# YME1L1 – ATP-dependent zinc metalloprotease YME1L1, Bos taurus

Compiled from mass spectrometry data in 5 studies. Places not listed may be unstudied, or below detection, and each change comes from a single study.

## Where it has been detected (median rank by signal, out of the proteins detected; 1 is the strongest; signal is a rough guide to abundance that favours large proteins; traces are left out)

blastocyst; rank 1100 of 2200 (2 studies, 940 to 1300)
granulosa cells; rank 2100 of 4100 (1 study)
MDBK cells (Bos taurus with Caprine alphaherpesvirus 1); rank 2100 of 3100 (1 study)
kidney; rank 2700 of 5200 (1 study)
MDBK cells; rank 2100 of 3100 (1 study)